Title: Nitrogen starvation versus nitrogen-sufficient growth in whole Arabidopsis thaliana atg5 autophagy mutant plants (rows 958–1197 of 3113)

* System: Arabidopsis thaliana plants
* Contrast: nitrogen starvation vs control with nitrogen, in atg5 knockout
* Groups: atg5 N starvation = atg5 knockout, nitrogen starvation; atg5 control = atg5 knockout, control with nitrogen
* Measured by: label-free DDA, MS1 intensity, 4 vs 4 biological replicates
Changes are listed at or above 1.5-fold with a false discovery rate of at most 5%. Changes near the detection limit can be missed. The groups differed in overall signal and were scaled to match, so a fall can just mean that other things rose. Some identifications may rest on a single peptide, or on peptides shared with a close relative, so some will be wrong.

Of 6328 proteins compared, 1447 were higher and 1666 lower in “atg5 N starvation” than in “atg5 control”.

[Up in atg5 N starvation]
* GPP1 ((DL)-glycerol-3-phosphatase 1, mitochondrial): 3.1x, q=6e-08
* MPK2 (Mitogen-activated protein kinase 2): 3.1x, q=0.0003
* ILL4 (IAA-amino acid hydrolase ILR1-like 4): 3.1x, q=4e-06
* At1g23440 ((thale cress) hypothetical protein): 3.1x, q=4e-07
* PGL4 (Probable 6-phosphogluconolactonase 4): 3.1x, q=8e-06
* UGT73B3 (UDP-glycosyltransferase 73B3): 3.1x, q=0.0003
* At1g44770 (At1g44770): 3.1x, q=8e-07
* FUT4 (Probable fucosyltransferase 4): 3.1x, q=8e-05
* SYP121 (Syntaxin-121): 3.1x, q=1e-05
* At5g10740 (Probable protein phosphatase 2C 69): 3x, q=0.0003
* At3g44380 (Water stress and hypersensitive response domain-containing protein): 3x, q=0.0009
* At4g24100 (Protein kinase domain-containing protein): 3x, q=0.01
* GASA7 (Gibberellin-regulated protein 7): 3x, q=0.009
* CAMTA3 (Calmodulin-binding transcription activator 3): 3x, q=0.009
* 4CL2 (4-coumarate--CoA ligase 2): 3x, q=6e-07
* PAH2 (Phosphatidate phosphatase PAH2): 3x, q=0.001
* At4g22530 (S-adenosyl-L-methionine-dependent methyltransferases superfamily protein): 3x, q=8e-07
* At5g35735 (Cytochrome b561 and DOMON domain-containing protein At5g35735): 3x, q=0.003
* AAE1 (Butanoate--CoA ligase AAE1): 3x, q=0.001
* UGT84A3 (UDP-glycosyltransferase 84A3): 3x, q=0.0007
* KIN11 (SNF1-related protein kinase catalytic subunit alpha KIN11): 3x, q=4e-05
* BIO3-BIO1 (Bifunctional dethiobiotin synthetase/7,8-diamino-pelargonic acid aminotransferase, mitochondrial): 3x, q=0.003
* UBA2B (UBP1-associated protein 2B): 3x, q=0.002
* UGT71C4 (Flavonol 3-O-glucosyltransferase UGT71C4): 2.9x, q=0.002
* GMD1 (GDP-mannose 4,6 dehydratase 1): 2.9x, q=4e-06
* CCR1 (Cinnamoyl-CoA reductase 1): 2.9x, q=2e-07
* PLDGAMMA1 (Phospholipase D gamma 1): 2.9x, q=7e-06
* MO2 (Monooxygenase 2): 2.9x, q=9e-06
* ILL2 (IAA-amino acid hydrolase ILR1-like 2): 2.9x, q=1e-05
* CATHB3 (Cathepsin B-like protease 3): 2.9x, q=1e-06
* ChiC (Class V chitinase): 2.9x, q=0.0001
* At4g35140 (Transducin/WD40 repeat-like superfamily protein): 2.9x, q=0.003
* UGT76B1 (UDP-glycosyltransferase 76B1): 2.9x, q=7e-07
* TRX9 (Thioredoxin H9): 2.9x, q=0.04
* At2g12550 (homolog of human NUB1): 2.9x, q=0.0009
* VAMP711 (Vesicle-associated membrane protein 711): 2.9x, q=3e-05
* SCL13 (Scarecrow-like protein 13): 2.9x, q=0.002
* IMPDH (Inosine-5'-monophosphate dehydrogenase 1): 2.9x, q=9e-06
* At1g72230 ((thale cress) hypothetical protein): 2.9x, q=0.0002
* PAP2 (Probable plastid-lipid-associated protein 2, chloroplastic): 2.9x, q=4e-07
* RPN5B (26S proteasome non-ATPase regulatory subunit 12 homolog B): 2.9x, q=0.01
* At4g28400 (Probable protein phosphatase 2C 58): 2.9x, q=6e-05
* AGD2 (Probable aldo-keto reductase 2): 2.9x, q=1e-05
* BETAC-AD (Beta-adaptin-like protein C): 2.9x, q=2e-05
* PAE3 (Pectin acetylesterase 3): 2.9x, q=0.0001
* ABC1 (Protein ABC transporter 1, mitochondrial): 2.8x, q=0.0002
* At3g15590 (Pentatricopeptide repeat-containing protein At3g15590, mitochondrial): 2.8x, q=0.01
* HPR3 (Glyoxylate/hydroxypyruvate reductase HPR3): 2.8x, q=0.0002
* ATG7 (Ubiquitin-like modifier-activating enzyme atg7): 2.8x, q=7e-06
* HMGCL (Hydroxymethylglutaryl-CoA lyase, mitochondrial): 2.8x, q=2e-05
* UGT73B2 (UDP-glucosyl transferase 73B2): 2.8x, q=1e-06
* At4g29490 (Xaa-Pro dipeptidase): 2.8x, q=1e-06
* EER5 (Enhanced ethylene response protein 5): 2.8x, q=5e-05
* At3g27570 (AT3g27570/MMJ24_12): 2.8x, q=0.0006
* UGT76E9 (UDP-glycosyltransferase 76E9): 2.8x, q=2e-05
* LOG8 (Cytokinin riboside 5'-monophosphate phosphoribohydrolase LOG8): 2.8x, q=3e-07
* PYD3 (Beta-ureidopropionase): 2.8x, q=3e-06
* CK1 (Probable choline kinase 1): 2.8x, q=2e-06
* NPC3 (Non-specific phospholipase C3): 2.8x, q=0.0009
* AT5G47340.1: 2.8x, q=1e-05
* CCOAOMT1 (Caffeoyl-CoA O-methyltransferase 1): 2.8x, q=4e-07
* At4g01020 (ATP-dependent RNA helicase DEAH11, chloroplastic): 2.8x, q=0.005
* At4g24130 ((thale cress) hypothetical protein): 2.8x, q=4e-06
* PCMP-E33 (Pentatricopeptide repeat-containing protein At2g39620): 2.8x, q=0.0009
* FATA (Oleoyl-acyl carrier protein thioesterase 1, chloroplastic): 2.8x, q=2e-05
* OPR1 (12-oxophytodienoate reductase 1): 2.8x, q=3e-07
* AT3G61990.1 (O-MTase family 3 protein): 2.8x, q=2e-05
* SCPL3 (Serine carboxypeptidase-like 3): 2.8x, q=0.03
* LIGB (Extradiol ring-cleavage dioxygenase): 2.8x, q=1e-06
* CDA1 (Cytidine deaminase 1): 2.8x, q=4e-07
* At5g49220 ((thale cress) hypothetical protein): 2.8x, q=0.0001
* AT5G65530.1 (Arabidopsis receptor-like cytoplasmic kinase AtRLCK VI_A3): 2.8x, q=0.001
* PPA2 (Soluble inorganic pyrophosphatase 2): 2.8x, q=2e-07
* SKIP17 (F-box protein SKIP17): 2.8x, q=0.004
* U1A (U1 small nuclear ribonucleoprotein A): 2.8x, q=1e-05
* UAH (Ureidoglycolate hydrolase): 2.8x, q=2e-07
* HAB1 (Protein phosphatase 2C 16): 2.8x, q=0.002
* STR2 (Thiosulfate/3-mercaptopyruvate sulfurtransferase 2): 2.8x, q=3e-05
* ATG8G (Autophagy-related protein 8g): 2.8x, q=4e-05
* SAL3 (Probable 3'(2'),5'-bisphosphate nucleotidase 3): 2.8x, q=2e-07
* At4g31170 (RAF-like MAPKKK 28): 2.8x, q=0.0003
* CAMTA2 (Calmodulin-binding transcription activator 2): 2.8x, q=0.007
* GRIP (Protein GRIP): 2.7x, q=4e-07
* CBP60B (Calmodulin-binding protein 60 B): 2.7x, q=3e-05
* At5g17000 (2-alkenal reductase [NAD(P)(+)]): 2.7x, q=3e-06
* SOT8 (Cytosolic sulfotransferase 8): 2.7x, q=5e-06
* NPSN11 (Novel plant SNARE 11): 2.7x, q=0.02
* DOX1 (Alpha-dioxygenase 1): 2.7x, q=4e-06
* At2g25950 (PITH domain protein (DUF1000)): 2.7x, q=2e-06
* MRSA2 (Peptide methionine sulfoxide reductase A2): 2.7x, q=3e-06
* GSTU14 (Glutathione S-transferase U14): 2.7x, q=0.0003
* 2ODDC23.1 (Homoarginine-6-hydroxylase 2-ODD-C23.1): 2.7x, q=3e-07
* RPL13AD (Large ribosomal subunit protein uL13w): 2.7x, q=0.005
* SOT12 (Cytosolic sulfotransferase 12): 2.7x, q=1e-06
* MNS1 (Mannosyl-oligosaccharide 1,2-alpha-mannosidase MNS1): 2.7x, q=0.01
* At5g64250 (Uncharacterized protein): 2.7x, q=9e-07
* At4g25680 (PPPDE domain-containing protein): 2.7x, q=5e-06
* At4g17650 ((thale cress) hypothetical protein): 2.7x, q=0.0009
* OPR3 (12-oxophytodienoate reductase 3): 2.7x, q=9e-06
* At1g27435 (Uncharacterized protein): 2.7x, q=0.003
* TPS22 (Terpenoid synthase 22): 2.7x, q=0.006
* INVB (Probable alkaline/neutral invertase B): 2.7x, q=1e-05
* MSRA3 (Peptide methionine sulfoxide reductase A3): 2.7x, q=0.0009
* At2g30720 (Uncharacterized protein At2g30720): 2.7x, q=0.0002
* At4g02340 (soluble epoxide hydrolase): 2.7x, q=2e-07
* At1g79270 (evolutionarily conserved C-terminal region 8): 2.7x, q=0.003
* RD19A (Cysteine protease RD19A): 2.7x, q=4e-06
* At5g05570 (Tomosyn): 2.7x, q=6e-06
* At1g32220 (Uncharacterized protein At1g32220, chloroplastic): 2.7x, q=4e-05
* HMGS (Hydroxymethylglutaryl-CoA synthase): 2.7x, q=2e-07
* CDS2 (Phosphatidate cytidylyltransferase 2): 2.7x, q=0.001
* PFK4 (ATP-dependent 6-phosphofructokinase 4, chloroplastic): 2.7x, q=0.0002
* AT2G40316.1: 2.6x, q=2e-05
* At2g33585 (Subtilisin-like protease): 2.6x, q=0.0008
* 4CLL5 (Peroxisomal OPC-8:0-CoA ligase 1): 2.6x, q=9e-06
* P4H2 (Prolyl 4-hydroxylase 2): 2.6x, q=8e-06
* At1g06620 (1-aminocyclopropane-1-carboxylate oxidase homolog 1): 2.6x, q=2e-06
* AHL24 (AT-hook motif nuclear-localized protein 24): 2.6x, q=0.002
* GLO5 (Glycolate oxidase 3): 2.6x, q=3e-06
* At5g53420 (CONSTANS, CO-like and TOC1 motif): 2.6x, q=0.008

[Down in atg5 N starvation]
* PIFI (Protein POST-ILLUMINATION CHLOROPHYLL FLUORESCENCE INCREASE, chloroplastic): 5.1x, q=1e-06
* AT4G10030.1 (Alpha/beta hydrolase domain 11): 5.1x, q=6e-05
* RPL13 (Large ribosomal subunit protein uL13c): 5.1x, q=4e-07
* RPL5 (Large ribosomal subunit protein uL5c): 5.1x, q=1e-08
* PAP4 (Purple acid phosphatase 4): 5.1x, q=4e-05
* PRP4 (Proline-rich protein 4): 5.1x, q=0.0001
* PHOT1 (Phototropin-1): 5.1x, q=3e-07
* EXL4 (Protein EXORDIUM-like 4): 5.1x, q=7e-06
* RPL29 (Large ribosomal subunit protein uL29c): 5.1x, q=3e-08
* RBOHJ (Putative respiratory burst oxidase homolog protein J): 5.1x, q=1e-06
* SSL9 (Protein STRICTOSIDINE SYNTHASE-LIKE 9): 5.1x, q=0.0007
* AHASS2 (Acetolactate synthase small subunit 2, chloroplastic): 5.1x, q=1e-06
* HEMC (Porphobilinogen deaminase, chloroplastic): 5.1x, q=2e-08
* CKL6 (Casein kinase 1-like protein 6): 5.1x, q=2e-05
* RH5 (DEAD-box ATP-dependent RNA helicase 5): 5.1x, q=0.0004
* DJA6 (Chaperone protein dnaJ A6, chloroplastic): 5x, q=1e-05
* REC2 (Protein REDUCED CHLOROPLAST COVERAGE 2): 5x, q=2e-08
* TIC110 (Protein TIC110, chloroplastic): 5x, q=2e-08
* At4g39970 (Haloacid dehalogenase-like hydrolase domain-containing protein At4g39970): 5x, q=1e-06
* At3g47070 (Uncharacterized protein At3g47070): 5x, q=4e-07
* ERDJ3B (DnaJ protein ERDJ3B): 5x, q=0.004
* At1g20970 (Calponin-like domain protein): 5x, q=0.01
* DJ1C (Protein DJ-1 homolog C): 4.9x, q=4e-07
* At5g47190 (Large ribosomal subunit protein bL19cy): 4.9x, q=6e-08
* CRR41 (Protein CHLORORESPIRATORY REDUCTION 41, chloroplastic): 4.9x, q=6e-06
* TERT (Telomerase reverse transcriptase): 4.9x, q=0.03
* atpF (ATP synthase subunit b, chloroplastic): 4.9x, q=2e-06
* At5g19750 (Peroxisomal membrane 22 kDa (Mpv17/PMP22) family protein): 4.9x, q=9e-05
* rps19 (Small ribosomal subunit protein uS19c): 4.9x, q=7e-08
* At4g32610 (Copper ion binding protein): 4.9x, q=0.002
* RPS9 (Small ribosomal subunit protein uS9c): 4.9x, q=3e-07
* GSA2 (Glutamate-1-semialdehyde 2,1-aminomutase 2, chloroplastic): 4.9x, q=2e-08
* At1g33040 (Nascent polypeptide-associated complex subunit alpha-like protein 5): 4.8x, q=2e-07
* CLPB4 (Chaperone protein ClpB4, mitochondrial): 4.8x, q=4e-05
* At1g44920 (T12C22.21 protein): 4.8x, q=0.01
* At3g62120 (Proline--tRNA ligase, cytoplasmic): 4.8x, q=4e-07
* At1g68590 (Small ribosomal subunit protein cS23z): 4.8x, q=3e-07
* RPL4 (Large ribosomal subunit protein uL4c): 4.8x, q=3e-08
* BAG7 (BAG family molecular chaperone regulator 7): 4.8x, q=2e-06
* At5g26280 (AT5g26280/T19G15_130): 4.8x, q=2e-05
* PSRP2 (Small ribosomal subunit protein cS22): 4.8x, q=1e-07
* At3g59040 (Pentatricopeptide repeat-containing protein At3g59040): 4.8x, q=1e-06
* PER57 (Peroxidase 57): 4.8x, q=9e-06
* HCF244 (Protein HIGH CHLOROPHYLL FLUORESCENCE PHENOTYPE 244, chloroplastic): 4.8x, q=2e-06
* At5g11420 (BIIDXI-like protein At5g11420): 4.8x, q=7e-05
* HEMB1 (Delta-aminolevulinic acid dehydratase 1, chloroplastic): 4.8x, q=5e-08
* PCMP-E63 (Pentatricopeptide repeat-containing protein At1g53600, mitochondrial): 4.8x, q=0.05
* CKL7 (Casein kinase 1-like protein 7): 4.8x, q=0.008
* GASA4 (Gibberellin-regulated protein 4): 4.8x, q=0.003
* At3g54400 (Peptidase A1 domain-containing protein): 4.7x, q=1e-06
* SOT15 (Cytosolic sulfotransferase 15): 4.7x, q=0.01
* At1g14710 ((thale cress) hypothetical protein): 4.7x, q=3e-06
* RPL21 (Large ribosomal subunit protein bL21c): 4.7x, q=2e-08
* RH52 (DEAD-box ATP-dependent RNA helicase 52): 4.7x, q=5e-05
* KAT1 (3-ketoacyl-CoA thiolase 1, peroxisomal): 4.7x, q=9e-06
* FBA1 (Fructose-bisphosphate aldolase 1, chloroplastic): 4.7x, q=3e-07
* At1g14170 (F7A19.25 protein): 4.7x, q=7e-05
* AT3G61820.1: 4.7x, q=9e-06
* AT3G53030.1 (ser/arg-rich protein kinase 4): 4.7x, q=0.01
* LHCA2 (Photosystem I chlorophyll a/b-binding protein 2, chloroplastic): 4.6x, q=7e-05
* VLG (Protein VACUOLELESS GAMETOPHYTES): 4.6x, q=0.0001
* MIOX2 (Inositol oxygenase 2): 4.6x, q=0.03
* GSTL2 (Glutathione S-transferase L2, chloroplastic): 4.6x, q=2e-07
* At1g21680 (DPP6 N-terminal domain-like protein): 4.6x, q=8e-06
* SAMC1 (S-adenosylmethionine carrier 1, chloroplastic/mitochondrial): 4.6x, q=0.001
* At1g80480 (plastid transcriptionally active 17): 4.6x, q=8e-07
* rps8 (Small ribosomal subunit protein uS8c): 4.6x, q=2e-08
* RPS13 (Small ribosomal subunit protein uS13c): 4.6x, q=4e-08
* RDM4 (RNA-directed DNA methylation 4): 4.6x, q=0.0002
* RPL11 (Large ribosomal subunit protein uL11c): 4.6x, q=2e-08
* ABCB19 (ABC transporter B family member 19): 4.5x, q=0.001
* STR11 (Rhodanese-like domain-containing protein 11, chloroplastic): 4.5x, q=1e-06
* FIB1 (rRNA 2'-O-methyltransferase fibrillarin 1): 4.5x, q=5e-07
* At5g44600 (S-adenosyl-L-methionine-dependent methyltransferases superfamily protein): 4.5x, q=0.0005
* At4g39860 (DUF4057 domain-containing protein): 4.5x, q=5e-06
* TRE1 (Trehalase): 4.5x, q=6e-06
* RPL17 (Large ribosomal subunit protein bL17c): 4.5x, q=3e-08
* PNP1 (Polyribonucleotide nucleotidyltransferase 1, chloroplastic): 4.5x, q=2e-08
* CURT1B (Protein CURVATURE THYLAKOID 1B, chloroplastic): 4.5x, q=9e-05
* HDT4 (Histone deacetylase HDT4): 4.5x, q=4e-06
* PTAC14 (Protein PLASTID TRANSCRIPTIONALLY ACTIVE 14): 4.4x, q=0.0005
* DRMH1 (Dormancy-associated protein homolog 1): 4.4x, q=1e-05
* SS3 (Starch synthase 3, chloroplastic/amyloplastic): 4.4x, q=6e-07
* AT3G23760.1 (Transferring glycosyl group transferase): 4.4x, q=1e-07
* CML27 (Probable calcium-binding protein CML27): 4.4x, q=0.005
* HMGB1 (High mobility group B protein 1): 4.4x, q=3e-06
* At4g33110 (S-adenosyl-L-methionine-dependent methyltransferases superfamily protein): 4.4x, q=0.02
* CSP41A (Chloroplast stem-loop binding protein of 41 kDa a, chloroplastic): 4.4x, q=1e-07
* ycf2-A (Protein Ycf2): 4.4x, q=0.006
* TK1B (Thymidine kinase b): 4.4x, q=0.0002
* GGPPS1 (Heterodimeric geranylgeranyl pyrophosphate synthase large subunit 1, chloroplastic): 4.4x, q=2e-07
* BGAL8 (Beta-galactosidase 8): 4.4x, q=1e-07
* PSRP5 (Large ribosomal subunit protein cL37): 4.4x, q=4e-08
* SSL4 (Protein STRICTOSIDINE SYNTHASE-LIKE 4): 4.4x, q=0.001
* At2g36360 (AT2G36360 protein): 4.4x, q=5e-08
* VPS33 (Vacuolar protein-sorting-associated protein 33 homolog): 4.4x, q=1e-05
* APT2 (Adenine phosphoribosyltransferase 2): 4.4x, q=0.01
* At5g08180 (H/ACA ribonucleoprotein complex subunit 2-like protein): 4.3x, q=0.0001
* PWP2 (Periodic tryptophan protein 2): 4.3x, q=4e-06
* CP29B (RNA-binding protein CP29B, chloroplastic): 4.3x, q=2e-07
* SIS3 (E3 ubiquitin-protein ligase SIS3): 4.3x, q=4e-05
* CYP97C1 (Carotene epsilon-monooxygenase, chloroplastic): 4.3x, q=5e-05
* PRORP1 (Proteinaceous RNase P 1, chloroplastic/mitochondrial): 4.3x, q=5e-07
* CP33 (RNA-binding protein CP33, chloroplastic): 4.3x, q=2e-07
* CHLI2 (Magnesium-chelatase subunit ChlI-2, chloroplastic): 4.3x, q=4e-07
* MBS2 (Protein METHYLENE BLUE SENSITIVITY 2): 4.3x, q=0.0002
* atpA (ATP synthase subunit alpha, chloroplastic): 4.3x, q=9e-07
* PAE11 (Pectin acetylesterase 11): 4.3x, q=3e-06
* rpl16 (Large ribosomal subunit protein uL16c): 4.2x, q=5e-08
* At1g66130 (NAD(P)-binding Rossmann-fold superfamily protein): 4.2x, q=2e-05
* CFBP1 (Fructose-1,6-bisphosphatase 1, chloroplastic): 4.2x, q=2e-07
* OPT3 (Oligopeptide transporter 3): 4.2x, q=0.001
* At3g59650 (Large ribosomal subunit protein mL43): 4.2x, q=5e-05
* RPS20 (Small ribosomal subunit protein bS20c): 4.2x, q=2e-08
* MIP3 (Sec1 family domain-containing protein MIP3): 4.2x, q=0.001
* RPL3A (Large ribosomal subunit protein uL3c): 4.2x, q=1e-08
* SWO1 (Protein SWOLLEN 1): 4.2x, q=0.001
* At5g06220 (Uncharacterized protein At5g06220): 4.2x, q=0.0002
* rps4 (Small ribosomal subunit protein uS4c): 4.2x, q=2e-08
* LIL3.2 (Light-harvesting complex-like protein 3 isotype 2, chloroplastic): 4.1x, q=3e-06